# Mus musculus Kinesin-like protein KIF20B (Kif20b)

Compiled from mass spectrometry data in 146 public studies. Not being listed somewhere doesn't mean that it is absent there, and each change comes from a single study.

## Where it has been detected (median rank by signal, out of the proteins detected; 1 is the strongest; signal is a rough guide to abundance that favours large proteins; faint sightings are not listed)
  B cells — rank 1100 of 7500 (1 study)
  E0771 cells — rank 1100 of 6000 (1 study)
  Th17 cells — rank 1200 of 6000 (1 study)
  fetal liver HSPCs — rank 1100 of 3800 (1 study)
  ML-1 cells — rank 1600 of 7000 (1 study)
  spermatocytes — rank 1700 of 7000 (1 study)
  activated CD4+ T cells — rank 1400 of 4800 (1 study)
  blood progenitor cells — rank 2000 of 8300 (1 study)
  spermatogonia — rank 1700 of 5900 (2 studies, 1300 to 2100)
  Th2 cells — rank 1900 of 7200 (2 studies, 1300 to 2400)
  embryonic stem cells — rank 1800 of 5000 (21 studies, middle half 1500 to 2500)
  kidney medullary cells — rank 1600 of 4200 (1 study)
  Ba/F3 cells — rank 1900 of 5300 (2 studies, 1700 to 2100)
  gastruloids — rank 1800 of 5000 (1 study)
  head — rank 2000 of 5800 (1 study)
  KPK cells — rank 1600 of 3700 (1 study)
  activated splenocytes — rank 1900 of 5000 (1 study)
  preCFU-E bone marrow progenitors — rank 1800 of 4400 (1 study)
  B16-F10 cells — rank 2400 of 7400 (1 study)
  CGR8 cells — rank 2200 of 6000 (1 study)
  embryo — rank 2100 of 5400 (2 studies, 1800 to 2500)
  KP-1 cells — rank 1800 of 3600 (1 study)
  lymph node T cells — rank 2500 of 7000 (1 study)
  MutuDC cells — rank 2400 of 6400 (1 study)
  cortical GFP-negative cells — rank 1900 of 3900 (2 studies, 1900 to 2000)
  bone marrow inflammatory monocytes — rank 2600 of 6700 (1 study)
  embryonic fibroblasts — rank 2700 of 6700 (11 studies, middle half 2300 to 3500)
  colon epithelial cells — rank 2700 of 6200 (2 studies, 1800 to 3600)
  NIH-3T3 cells — rank 2900 of 6800 (2 studies, 1800 to 3900)
  bone marrow-derived macrophages — rank 2900 of 7000 (2 studies, 2600 to 3200)
  immortalized macrophages — rank 2500 of 4900 (1 study)
  round spermatids — rank 3000 of 7000 (1 study)
  MH22a cells — rank 2900 of 6300 (1 study)
  lung adenocarcinoma cells — rank 2800 of 5500 (1 study)
  retina — rank 2900 of 6100 (1 study)
  Pfa1 cells — rank 2400 of 4100 (1 study)
  anterior presomitic mesoderm — rank 3400 of 7500 (1 study)
  CD8+ T cells — rank 3200 of 6800 (8 studies, middle half 2200 to 4200)
  MII oocytes — rank 2900 of 5200 (2 studies, 2200 to 3600)
  somites — rank 3400 of 7500 (1 study)
  spleen — rank 3400 of 7200 (2 studies, 2800 to 4000)
  pluripotent stem cells — rank 3400 of 7000 (1 study)
  mIMCD-3 cells — rank 2900 of 5100 (2 studies, 2700 to 3100)
  cytotoxic T cells — rank 3300 of 6600 (3 studies, 3300 to 4600)
  colon epithelium (Mus musculus with Citrobacter rodentium) — rank 3300 of 6300 (1 study)
  Hepa 1-6 cells — rank 3700 of 7800 (1 study)
  bone marrow monocytes — rank 2800 of 4200 (1 study)
  MEF cells — rank 3100 of 5100 (1 study)
  pancreatic cancer organoids — rank 3200 of 5100 (1 study)
  BV-2 cells — rank 3500 of 6100 (2 studies, 3000 to 4000)
  posterior presomitic mesoderm — rank 3900 of 7400 (1 study)
  hepatoma cells — rank 4200 of 8600 (1 study)
  kidney — rank 3800 of 6800 (1 study)
  CD4+ T cells — rank 4000 of 7100 (3 studies, 3800 to 4200)
  MIN6 cells — rank 4400 of 8300 (1 study)
  Neuro-2a cells — rank 4200 of 7200 (2 studies, 3600 to 4700)
  immortalized bone marrow-derived macrophages — rank 3500 of 5100 (1 study)
  small cell lung cancer cells — rank 3800 of 5700 (1 study)
  muscle stem cells — rank 4100 of 6900 (1 study)
  T cells — rank 4200 of 6800 (2 studies, 4100 to 4300)
  J774A.1 cells — rank 4000 of 5900 (1 study)
  IMG microglial cells — rank 4600 of 7700 (2 studies, 4400 to 4700)
  C2C12 cells — rank 4500 of 7200 (1 study)
  activated B cells — rank 4700 of 7800 (2 studies, 3600 to 5800)
  NSC-34 cells — rank 4300 of 6300 (1 study)
  femur — rank 4200 of 6200 (1 study)
  bone marrow — rank 4700 of 7600 (2 studies, 4200 to 5300)
  hematopoietic progenitor cells — rank 4500 of 6600 (1 study)
  spinal cord stem cell cultures — rank 5300 of 7700 (1 study)

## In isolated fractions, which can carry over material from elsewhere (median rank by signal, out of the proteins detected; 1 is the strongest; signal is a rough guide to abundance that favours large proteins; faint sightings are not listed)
  embryonic stem cells, nuclear extract — rank 360 of 3200 (2 studies, 270 to 450)
  embryonic stem cells, chromatin — rank 470 of 3400 (6 studies, 360 to 1300)
  embryonic stem cells, mitotic chromosomes — rank 560 of 3100 (1 study)
  C2C12 cells, nucleus — rank 820 of 5800 (1 study)
  early differentiated embryonic stem cells, chromatin — rank 760 of 4200 (1 study)
  epiblast stem cells, chromatin — rank 780 of 4000 (1 study)
  pluripotent stem cells, chromatin — rank 960 of 5600 (1 study)
  embryonic stem cells, nucleus — rank 1000 of 4200 (3 studies, 170 to 1300)

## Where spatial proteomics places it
  nuclear chromatin — E14TG2a cells
  chromatin — E14TG2a cells

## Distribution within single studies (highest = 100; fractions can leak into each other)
  MII oocytes 100, morula 54, blastocyst 54, late 1-cell embryo 49, down to late 2-cell embryo 37
  fractions of neural stem cells: nucleus 100, whole 51, cytosol 25
  fractions of 4T1 cells: large extracellular vesicles 100, blebbisomes 87, motile vesicles 83, 2800 g pellet 52, down to small extracellular vesicles 50

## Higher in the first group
  activated vs naive, in primary B cells from mouse lymph nodes: quantified only in Activated control (n=3)
  LPS and IL-4 (24 h) vs naive, in CD19+ B cells sorted from lymph nodes of adult C57BL/6 mice: quantified only in LPS + IL-4 (n=3)
  Compound 27 Elovl1 inhibitor (7 days) vs vehicle, in membrane fraction of bone marrow cells from INR leukemic mice co-cultured with bone marrow endothelial cells: 1.9x (n=3)
  Acly shRNA knockdown vs control, in mouse C3H10T1/2 cells: 1.6x (n=3)
  late G1 (high phospho-Rb) vs G0/early G1 (low phospho-Rb), in activated OT-1 CD8 T cells expanded in culture from mouse lymph nodes, fixed and sorted by cell cycle phase: 1.5x (n=3)
  G2 and M phase vs late G1 phase, in activated OT-1 CD8 T cells expanded in culture from mouse lymph nodes, fixed and sorted by cell cycle phase: 1.7x (n=3)
  CD3/CD28 stimulation for 48 h vs not stimulated, Foxk1 knockout, in CD8+ T cells from wild-type mice: 4.3x (n=4)
  CYLD-deficient vs wild-type, day 4 of reprogramming, in mouse embryonic fibroblasts and early iPSC colonies during reprogramming with Yamanaka factors: 2.9x (n=3)
  24 h of epiblast-like cell induction vs untreated, in mouse embryonic stem cells (E14TG2a) differentiated towards epiblast-like cells: 1.6x (n=4)
  serum/LIF steady state vs 2iL ground state, in mouse E14Tg2a embryonic stem cells: 1.8x (n=3)
  2iL to serum/LIF for 1 day vs 2iL, in mouse E14Tg2a embryonic stem cells: 1.6x (n=3)
  2iL to serum/LIF for 3 days vs 2iL, in mouse E14Tg2a embryonic stem cells: 1.6x (n=3)
  wild-type Citrobacter rodentium infection vs uninfected, in intestinal epithelial cells isolated from the colon of mice: 2.5x (n=2)
  osmotic stress (sucrose 450 mosm/L, 24 h) vs control medium, both Bpgm knockdown, in mouse embryonic fibroblast (MEF) cells: 1.5x (n=5)
  early pachytene vs zygotene spermatocytes, in sorted male germ cells from mouse testis: 2.6x (n=3)

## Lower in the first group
  Eif4a1 knockout vs wild type, in splenic B cells from Cd23-cre mice activated for 24 h on CD40L-expressing feeder cells with IL-4: 2.9x (n=3)
  rapamycin vs no rapamycin, both with anti-IgM + anti-CD40 + IL-4, in primary B cells from mouse lymph nodes, activated in culture: 7.6x (n=3)
  TLR9 ligand added vs none, in wild-type B cells stimulated with anti-IgM and anti-CD40, in splenic CD23+ B cells from mice, purified and stimulated in vitro: 1.4x (n=4)
  TLR9 ligand added vs none, in Rock1 knockout B cells stimulated with anti-IgM and anti-CD40, in splenic CD23+ B cells from mice, purified and stimulated in vitro: 1.6x (n=4)
  quizartinib (24 h) vs untreated, in mouse Ba/F3 cells expressing FLT3-ITD with the insertion in the tyrosine kinase domain: 4.7x (n=4)
  midostaurin (100 nM, 24 h) vs untreated, in subcellular fractions of mouse Ba/F3 cells expressing FLT3-ITD in the juxtamembrane domain: 2.8x (n=3)
  24 h starvation vs untreated, in cultured Kras-driven mouse cancer cells (PMXS vector control line): 1.3x (n=3)
  C. rodentium-attached vs non-attached cells, wild-type infection at 6 dpi, in EpCAM+ colonic epithelial cells sorted from distal colon of C57BL/6 mice: 2.3x (n=3)
  C. rodentium-attached vs non-attached cells, CRM12 infection at 6 dpi, in EpCAM+ colonic epithelial cells sorted from distal colon of C57BL/6 mice: 1.4x (n=3)
  untreated culture for 12 h vs 0 h, in cultured early preimplantation embryos of mice: 2.7x (n=2)
  Ctu1 knockout vs control, both with 50 nM rapamycin, in mouse EPP2 pancreatic cancer cells with doxycycline-induced Cas9: 2x (n=5)
  Elp3 knockout vs control, both with 50 nM rapamycin, in mouse EPP2 pancreatic cancer cells with doxycycline-induced Cas9: 2x (n=5)
  50 nM rapamycin (40 h) vs DMSO in Ctu1 knockout cells, in mouse EPP2 pancreatic cancer cells with doxycycline-induced Cas9: 2x (n=5)
  50 nM rapamycin (40 h) vs DMSO in Elp3 knockout cells, in mouse EPP2 pancreatic cancer cells with doxycycline-induced Cas9: 1.8x (n=5)
  differentiated enterocyte-like state (Wnt inhibition with IWP-2) vs crypt-like state (Wnt stimulation with CHIR99021), in mini-gut organoids grown from mouse Lgr5+ intestinal stem cells in Matrigel: quantified only in crypt-like (n=3)
  differentiated (Wnt inhibition, IWP-2) vs crypt-like (Wnt stimulation, CHIR99021), in mini-gut organoids grown in Matrigel from mouse Lgr5+ intestinal stem cells: quantified only in Crypt-like (n=3)
  ethanol vs untreated, in wild-type cells, in mouse kidney medullary (KM) cells: 2.2x (n=3)
  late 1-cell embryo vs MII oocyte, in mouse oocytes and preimplantation embryos: 2.1x (n=3)
  IL-4 vs untreated, in cultured primary mouse mast cells: 2.1x (n=4)
  IgE and IL-4 vs untreated, in cultured primary mouse mast cells: 2.1x (n=4)
  IgE and IL-33 vs untreated, in cultured primary mouse mast cells: 1.8x (n=4)
  IL-4 and IL-33 vs untreated, in cultured primary mouse mast cells: 2.2x (n=4)
  IgE, IL-4 and IL-33 vs untreated, in cultured primary mouse mast cells: 3.3x (n=4)
  day 3 vs day 1 after plating, wild-type Erk1, in NIH3T3 mouse fibroblast stable clones expressing human Erk1: 2.4x (n=3)
  LPS vs untreated, in ROSA control knockout cells, in RAW264.7-Dox-Cas9 mouse macrophage cells with Cas9 induced by doxycycline: 1.9x (n=3)
  zygotene vs leptotene spermatocytes, in sorted male germ cells from mouse testis: 2.5x (n=3)
  early diplotene vs late pachytene spermatocytes, in sorted male germ cells from mouse testis: 1.7x (n=3)
  fluvastatin pre-treatment vs none, both LPS + IL-4 in normal medium, in splenic B cells from adult C57BL/6J mice: 1.8x (n=4)

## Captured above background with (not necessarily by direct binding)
  Zbtb2-FLAG pull-down vs untagged wild-type control pull-down, in anti-FLAG pull-downs from nuclear lysates of mouse E14 embryonic stem cells grown in serum-LIF for 48 h: 2.4x (n=3)
  TRF2 ChIP vs IgG ChIP, in ChIP pull-downs of crosslinked chromatin from mouse R1E embryonic stem cells: 29x (n=4)
  BRD2 (anti-mAID) pull-down vs IgG control, in anti-mAID pull-downs from nuclear extracts of mouse embryonic stem cells with endogenous BRD2-mAID-V5: 2.7x (n=3)
  HRP-coated E. coli phagosome labeling vs unlabeled E. coli control, in phagosome lumen proximity-labeling pull-downs from immortalized mouse bone marrow-derived macrophages: quantified only in HRP E. coli (n=3)
  MCM2-TurboID pull-down vs control, in streptavidin pull-downs of biotinylated proteins from S-phase synchronized mouse NIH3T3 cells: 6.3x (n=2)
  POLE3-TurboID pull-down vs control, in streptavidin pull-downs of biotinylated proteins from S-phase synchronized mouse NIH3T3 cells: 25x (n=2)

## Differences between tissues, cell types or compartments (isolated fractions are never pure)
  MoVes vs small EVs, in extracellular vesicles from mouse 4T1 breast cancer cells: 1.8x higher (n=3)
  GFP-positive interneurons vs GFP-negative cells, both from sham mice, in Mus musculus: 2.5x higher (n=6)
  nuclear extract vs cytosolic fraction, in fractions of E14 mouse embryonic stem cells: quantified only in Nuclear extract (n=2)
  BFP-positive vs reporter-negative cells, in FACS-sorted cells from mouse embryonic stem cell-derived gastruloids: 1.7x higher (n=3)
  nucleus vs whole cell input, in mouse neural stem cells: 2x higher (n=4)
  nucleus vs cytosol, in mouse neural stem cells: 4x higher (n=4)

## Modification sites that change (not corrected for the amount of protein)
  S1612 phosphorylation (Q80WE4): day 3 vs day 1 after plating, Erk1 R84H, in mouse NIH3T3 cell clones stably expressing human Erk1: 3.2x lower (n=3)
  S1612 phosphorylation (Q80WE4): day 3 vs day 1 after plating, Erk1 R84S, in mouse NIH3T3 cell clones stably expressing human Erk1: 2.9x lower (n=3)
  S1644 phosphorylation (Q80WE4): Ybx1 shRNA knockdown vs non-targeting shRNA, in mouse Ba/F3 pro-B cells expressing JAK2 V617F: 2.3x lower (n=4)
  S1644 phosphorylation (Q80WE4): quizartinib (24 h) vs untreated, in mouse Ba/F3 cells expressing FLT3-ITD with the insertion in the juxtamembrane domain: 3.5x lower (n=4)
  S1694 phosphorylation (Q80WE4): JAK2 V617F vs wild-type JAK2, both untreated, in mouse Ba/F3 pro-B cells expressing JAK2: quantified only in WT untreated (n=4)
  S1694 phosphorylation (Q80WE4): Ybx1 shRNA knockdown vs non-targeting shRNA, in mouse Ba/F3 pro-B cells expressing JAK2 V617F: 1.7x lower (n=4)
  S1694 phosphorylation (Q80WE4): quizartinib (24 h) vs untreated, in mouse Ba/F3 cells expressing FLT3-ITD with the insertion in the juxtamembrane domain: 2.7x lower (n=4)
  S1694 phosphorylation (Q80WE4): day 3 vs day 1 after plating, wild-type Erk1, in mouse NIH3T3 cell clones stably expressing human Erk1: 2.3x lower (n=3)
  S1694 phosphorylation (Q80WE4): day 3 vs day 1 after plating, Erk1 R84H, in mouse NIH3T3 cell clones stably expressing human Erk1: 2.6x lower (n=3)
  S1710 phosphorylation (Q80WE4): quizartinib (24 h) vs untreated, in mouse Ba/F3 cells expressing FLT3-ITD with the insertion in the juxtamembrane domain: 2.3x lower (n=4)
  S302 phosphorylation (Q80WE4): HBSS starvation (1 h) vs fed DMEM, in ULK1-re-expressing cells, in ULK1/ULK2 double knockout mouse embryonic fibroblasts: 1.8x higher (n=5)
  S649 phosphorylation (Q80WE4): etoposide (0.5 µM, 4 h) vs untreated, in mouse embryonic stem cells grown in SILAC medium: 15x higher (n=2)
  S649 phosphorylation (Q80WE4): 4OHT induction of cRAF-ErT2 (2 h) vs non-induced, both with DMSO, in Erk1-knockout, Erk2-null mouse embryonic stem cells expressing analogue-sensitive Erk2 Q103A and inducible cRAF-ErT2: 1.6x lower (n=3)
  S806 phosphorylation (Q80WE4): etoposide (0.5 µM, 4 h) vs untreated, in mouse embryonic stem cells grown in SILAC medium: 2.2x lower (n=2)
  S950 phosphorylation (Q80WE4): JAK2 V617F vs wild-type JAK2, both untreated, in mouse Ba/F3 pro-B cells expressing JAK2: 2.7x higher (n=4)
  S950 phosphorylation (Q80WE4): EPO vs untreated, wild-type JAK2, in mouse Ba/F3 pro-B cells expressing JAK2: 3x higher (n=4)
  S950 phosphorylation (Q80WE4): ruxolitinib and EPO vs EPO alone, wild-type JAK2, in mouse Ba/F3 pro-B cells expressing JAK2: 1.8x lower (n=4)
  S950 phosphorylation (Q80WE4): Ybx1 shRNA knockdown vs non-targeting shRNA, in mouse Ba/F3 pro-B cells expressing JAK2 V617F: 2x lower (n=4)